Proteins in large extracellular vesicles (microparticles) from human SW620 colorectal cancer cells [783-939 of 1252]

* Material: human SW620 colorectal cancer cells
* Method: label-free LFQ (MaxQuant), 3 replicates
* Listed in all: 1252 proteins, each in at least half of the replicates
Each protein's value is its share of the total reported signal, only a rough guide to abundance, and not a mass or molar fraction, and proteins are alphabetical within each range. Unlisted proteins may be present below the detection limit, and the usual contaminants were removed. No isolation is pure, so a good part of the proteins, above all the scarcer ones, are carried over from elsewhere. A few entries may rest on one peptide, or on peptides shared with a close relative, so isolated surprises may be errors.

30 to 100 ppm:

| symbol | protein | usual location |
| --- | --- | --- |
| ABCC4 | ATP-binding cassette sub-family C member 4 | basolateral cell membrane and apical cell membrane |
| ABCF1 | ATP-binding cassette sub-family F member 1 | cytoplasm and nucleus |
| ACO1 | Cytoplasmic aconitate hydratase | cytoplasm and cytosol |
| ACOT7 | Cytosolic acyl coenzyme A thioester hydrolase | cytoplasm and cytosol |
| ACSS2 | Acetyl-coenzyme A synthetase, cytoplasmic | cytoplasm and cytosol |
| ADH5 | Alcohol dehydrogenase class-3 | cytoplasm |
| ADSL | Adenylosuccinate lyase (ASL) (EC 4.3.2.2) (Adenylosuccinase) |  |
| AIMP2 | Aminoacyl tRNA synthase complex-interacting multifunctional protein 2 | cytoplasm and cytosol |
| AKR1B1 | Aldo-keto reductase family 1 member B1 | cytoplasm |
| ALDH7A1 | Alpha-aminoadipic semialdehyde dehydrogenase |  |
| ANLN | Anillin | nucleus and cytoplasm |
| AP1B1 | AP-1 complex subunit beta-1 | Golgi and cytoplasmic vesicle |
| AP1M1 | AP-1 complex subunit mu-1 | Golgi and cytoplasmic vesicle |
| AP2S1 | AP-2 complex subunit sigma |  |
| ARAF | ARAF protein (Serine/threonine-protein kinase A-Raf) |  |
| ARHGEF1 | Rho guanine nucleotide exchange factor 1 |  |
| ATP2B1 | Plasma membrane calcium-transporting ATPase 1 | cell membrane and basolateral cell membrane |
| BANF1 | Barrier-to-autointegration factor | nucleus and chromosome |
| BLVRA | Biliverdin reductase A | cytoplasm and cytosol |
| BZW2 | Basic leucine zipper and W2 domain-containing protein 2 |  |
| C1QBP | Complement component 1 Q subcomponent-binding protein, mitochondrial | mitochondrion and nucleus |
| CAB39L | Calcium-binding protein 39-like |  |
| CAMK2D | Calcium/calmodulin-dependent protein kinase (CaM kinase) II delta, isoform CRA_e (Calcium/calmodulin-dependent protein kinase type II subunit delta) |  |
| CD2AP | CD2-associated protein | cytoplasm and cytoskeleton |
| CD4 | T-cell surface glycoprotein CD4 | cell membrane |
| CDH13 | Cadherin-13 | cell membrane and cytoplasm |
| CDK5 | Cyclin-dependent kinase 5 | cytoplasm and nucleus |
| CKB | Creatine kinase B-type | cytoplasm and cytosol |
| CLIC5 | Chloride intracellular channel protein 5 | cytoplasm and cytoskeleton |
| COPG1 | Coatomer subunit gamma-1 | cytoplasm and Golgi |
| CPPED1 | Serine/threonine-protein phosphatase CPPED1 | cytoplasm |
| CRYZ | Quinone oxidoreductase | cytoplasm |
| CS | Citrate synthase |  |
| CSK | Tyrosine-protein kinase CSK | cytoplasm and cell membrane |
| CSRP2 | Cysteine and glycine-rich protein 2 |  |
| CTDSP1 | Carboxy-terminal domain RNA polymerase II polypeptide A small phosphatase 1 |  |
| CTPS1 | CTP synthase 1 | cytoplasm and cytosol |
| CUL5 | Cullin-5 | nucleus |
| DBI | Acyl-CoA-binding protein (Diazepam binding inhibitor, splice form 1A(2)) |  |
| DCUN1D3 | DCN1-like protein 3 | cell membrane and cytoplasm |
| DENR | Density-regulated protein | cytoplasm |
| DIAPH1 | Protein diaphanous homolog 1 |  |
| DNM1 | Dynamin-1 |  |
| DNPH1 | 2'-deoxynucleoside 5'-phosphate N-hydrolase 1 |  |
| DOCK9 | Dedicator of cytokinesis protein 9 | endomembrane system |
| EIF2S2 | Eukaryotic translation initiation factor 2 subunit 2 | cytoplasm and cytosol |
| EIF3B | Eukaryotic translation initiation factor 3 subunit B | cytoplasm and stress granule |
| EIF3I | Eukaryotic translation initiation factor 3 subunit I | cytoplasm |
| EIF3M | Eukaryotic translation initiation factor 3 subunit M | cytoplasm |
| EIF4E | Eukaryotic translation initiation factor 4E | cytoplasm and p-body |
| ELMO2 | Engulfment and cell motility protein 2 (HCG1811050, isoform CRA_b) |  |
| ERBB3 | Receptor tyrosine-protein kinase erbB-3 | cell membrane and secreted |
| ESPN | Espin | cytoplasm and cytoskeleton |
| ETFB | Electron transfer flavoprotein subunit beta | mitochondrion |
| EXOC2 | Exocyst complex component 2 | midbody and midbody ring |
| EXOC4 | Exocyst complex component 4 | midbody and midbody ring |
| EXOC7 | Exocyst complex component 7 | cytoplasm and cytosol |
| FGD5 | FYVE, RhoGEF and PH domain-containing protein 5 | cytoplasm and cytoskeleton |
| FXYD6 | FXYD domain-containing ion transport regulator 6 | cell membrane |
| GBE1 | 1,4-alpha-glucan-branching enzyme |  |
| GCHFR | GTP cyclohydrolase 1 feedback regulatory protein | nucleus and cytoplasm |
| GSR | Glutathione reductase, mitochondrial | mitochondrion and cytoplasm |
| HNRNPF | Heterogeneous nuclear ribonucleoprotein F | nucleus and nucleoplasm |
| HNRNPH1 | Heterogeneous nuclear ribonucleoprotein H |  |
| IDI1 | Isopentenyl-diphosphate Delta-isomerase 1 | peroxisome |
| IGF1R | Tyrosine-protein kinase receptor (EC 2.7.10.1) |  |
| IMPA1 | Inositol monophosphatase 1 | cytoplasm |
| IQGAP3 | Ras GTPase-activating-like protein IQGAP3 |  |
| ISOC1 | Isochorismatase domain-containing protein 1 |  |
| KPNA2 | Importin subunit alpha-1 | cytoplasm and nucleus |
| LAT2 | Linker for activation of T-cells family member 2 | cell membrane |
| LGALS3BP | Galectin-3-binding protein | secreted and extracellular space |
| LLGL1 | Lethal(2) giant larvae protein homolog 1 | early endosome membrane and Golgi |
| LRCH1 | Leucine-rich repeat and calponin homology domain-containing protein 1 | cytoplasm |
| LYPLA1 | Acyl-protein thioesterase 1 |  |
| MACROD1 | ADP-ribose glycohydrolase MACROD1 | nucleus |
| MAT2A | S-adenosylmethionine synthase isoform type-2 |  |
| MCAM | Cell surface glycoprotein MUC18 | membrane |
| MINK1 | Misshapen-like kinase 1 | cytoplasm and postsynaptic density |
| MTMR1 | Myotubularin-related protein 1 |  |
| MYG1 | MYG1 exonuclease | nucleus and nucleoplasm |
| NACA | Nascent polypeptide-associated complex subunit alpha |  |
| NANS | N-acetylneuraminate-9-phosphate synthase |  |
| NARS1 | Asparagine--tRNA ligase, cytoplasmic | cytoplasm |
| NME1 | Nucleoside diphosphate kinase A | cytoplasm and nucleus |
| NPTN | Neuroplastin | cell membrane and postsynaptic density |
| NSFL1C | NSFL1 cofactor p47 | nucleus and Golgi |
| NT5C | 5'(3')-deoxyribonucleotidase, cytosolic type | cytoplasm |
| OSBP | Oxysterol-binding protein 1 | cytoplasm and cytosol |
| OSTF1 | Osteoclast-stimulating factor 1 | cytoplasm |
| OXSR1 | Serine/threonine-protein kinase OSR1 | cytoplasm |
| PDXK | Pyridoxal kinase | cytoplasm and cytosol |
| PFKM | ATP-dependent 6-phosphofructokinase, muscle type | cytoplasm |
| PHLDA1 | Pleckstrin homology-like domain family A member 1 |  |
| PITPNA | Phosphatidylinositol transfer protein alpha isoform |  |
| PPP1CC | Serine/threonine-protein phosphatase (EC 3.1.3.16) |  |
| PPP1R7 | Protein phosphatase 1 regulatory subunit 7 |  |
| PPP2R5C | Serine/threonine-protein phosphatase 2A 56 kDa regulatory subunit gamma isoform |  |
| PRAG1 | Inactive tyrosine-protein kinase PRAG1 | cytoplasm and cell junction |
| PRDX4 | Peroxiredoxin-4 | cytoplasm and endoplasmic reticulum |
| PRKCA | Protein kinase C alpha type | cytoplasm and cell membrane |
| PRKCSH | Glucosidase 2 subunit beta |  |
| PSMB1 | Proteasome subunit beta type-1 | cytoplasm and nucleus |
| PSMB5 | Proteasome subunit beta type-5 | cytoplasm and nucleus |
| PSMB7 | Proteasome subunit beta type-7 | cytoplasm and nucleus |
| PSMC5 | 26S proteasome regulatory subunit 8 | cytoplasm and nucleus |
| PSMD10 | 26S proteasome non-ATPase regulatory subunit 10 |  |
| PSMD13 | 26S proteasome non-ATPase regulatory subunit 13 |  |
| PSMD6 | 26S proteasome non-ATPase regulatory subunit 6 |  |
| PSMG2 | Proteasome assembly chaperone 2 | nucleus |
| PTP4A2 | Protein tyrosine phosphatase type IVA 2 | cell membrane and early endosome |
| PTPA | Serine/threonine-protein phosphatase 2A activator (EC 5.2.1.8) (Phosphotyrosyl phosphatase activator) |  |
| PTPRE | Receptor-type tyrosine-protein phosphatase epsilon | cell membrane and cytoplasm |
| RAB23 | Ras-related protein Rab-23 | cell membrane and cytoplasm |
| RCN1 | Reticulocalbin-1 | endoplasmic reticulum |
| RHBDF2 | Inactive rhomboid protein 2 | endoplasmic reticulum and cell membrane |
| RPL15 | Large ribosomal subunit protein eL15 | cytoplasm |
| RPL38 | 60S ribosomal protein L38 |  |
| RPLP1 | Large ribosomal subunit protein P1 |  |
| RPN2 | Dolichyl-diphosphooligosaccharide--protein glycosyltransferase subunit 2 | endoplasmic reticulum |
| RPS15 | 40S ribosomal protein S15 |  |
| RPS23 | Small ribosomal subunit protein uS12 | cytoplasm and cytosol |
| RPS24 | 40S ribosomal protein S24 |  |
| RPS6KA3 | Ribosomal protein S6 kinase alpha-3 | nucleus and cytoplasm |
| RTN4 | Reticulon-4 | endoplasmic reticulum and cell membrane |
| SCRN1 | Secernin-1 | cytoplasm |
| SDCBP | Syntenin-1 | cell junction and focal adhesion |
| SERPINH1 | Serpin H1 | endoplasmic reticulum |
| SH3BP4 | SH3 domain-binding protein 4 | membrane and clathrin-coated pit |
| SHKBP1 | SH3KBP1 binding protein 1, isoform CRA_c (SH3KBP1-binding protein 1) |  |
| SHMT2 | Serine hydroxymethyltransferase, mitochondrial | mitochondrion and cytoplasm |
| SKP1 | S-phase kinase-associated protein 1 |  |
| SLC44A2 | Choline transporter-like protein 2 | cell membrane and mitochondrion |
| SLC7A6 | Y+L amino acid transporter 2 | cell membrane |
| SRC | Proto-oncogene tyrosine-protein kinase Src | cell membrane and mitochondrion |
| SRGAP2 | SLIT-ROBO Rho GTPase-activating protein 2 (SRGAP2 protein) |  |
| SRM | Spermidine synthase |  |
| SSR4 | Translocon-associated protein subunit delta | endoplasmic reticulum |
| SYPL1 | Synaptophysin-like protein 1 |  |
| TAOK1 | Serine/threonine-protein kinase TAO1 | cytoplasm |
| TBC1D10B | TBC1 domain family member 10B | cytoplasm and cell membrane |
| TNFRSF18 | Tumor necrosis factor receptor superfamily member 18 | cell membrane and secreted |
| TNPO1 | Transportin-1 | cytoplasm and nucleus |
| TPD52L2 | Tumor protein D54 |  |
| TPP2 | Tripeptidyl-peptidase 2 | cytoplasm and nucleus |
| TTLL12 | Tubulin--tyrosine ligase-like protein 12 | cytoplasm and midbody |
| TXNDC5 | Thioredoxin domain-containing protein 5 | endoplasmic reticulum |
| UBE2D2 | Ubiquitin-conjugating enzyme E2 D2 |  |
| UBE2M | NEDD8-conjugating enzyme Ubc12 |  |
| UGDH | UDP-glucose 6-dehydrogenase |  |
| UPF1 | Regulator of nonsense transcripts 1 | cytoplasm and p-body |
| USP14 | Ubiquitin carboxyl-terminal hydrolase 14 | cytoplasm and cell membrane |
| USP5 | Ubiquitin carboxyl-terminal hydrolase 5 | cytoplasm and stress granule |
| VAC14 | Protein VAC14 homolog | endosome membrane and microsome membrane |
| VARS1 | Valine--tRNA ligase |  |
| VPS28 | Vacuolar protein sorting-associated protein 28 homolog | cell membrane and late endosome membrane |
| VPS4A | Vacuolar protein sorting-associated protein 4A | late endosome membrane and midbody |